== Gallus gallus XRN2 – 5'-3' exoribonuclease 2 ==

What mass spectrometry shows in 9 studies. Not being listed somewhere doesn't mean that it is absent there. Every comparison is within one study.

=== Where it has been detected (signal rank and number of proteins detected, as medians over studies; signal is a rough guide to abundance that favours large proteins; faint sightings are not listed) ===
- midbrain  rank 680 of 5800 (1 study)
- bursa of Fabricius (Gallus gallus with Reticuloendotheliosis virus)  rank 700 of 5600 (1 study)
- DT40 cells  rank 1400 of 5100 (2 studies, 1300 to 1400)
- DF-1 cells  rank 1700 of 2800 (1 study)
- DF-1 cells (Gallus gallus with Infectious bursal disease virus)  rank 1800 of 2900 (1 study)
- brain  rank 2800 of 6300 (1 study)
- liver  rank 3400 of 5300 (1 study)

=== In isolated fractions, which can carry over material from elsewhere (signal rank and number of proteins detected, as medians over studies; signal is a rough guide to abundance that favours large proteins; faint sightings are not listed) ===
- DT40 cells, chromatin  rank 660 of 4200 (1 study)

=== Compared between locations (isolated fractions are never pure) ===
- Gallus gallus embryo cells; migrasomes (collagen) vs cell body: 2.4x lower (n=3)
- Gallus gallus embryo cells; migrasomes (trypsin) vs cell body: 2.1x lower (n=2)

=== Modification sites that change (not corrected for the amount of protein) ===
- S439 phosphorylation (Q5ZIP4): chicken embryos (blastoderm); 4 h incubation at 37.8 °C vs diapause: 1.4x lower (n=3)
- S498+S500 phosphorylation (Q5ZIP4): chicken embryos (blastoderm); 4 h incubation at 37.8 °C vs diapause: 1.5x higher (n=3)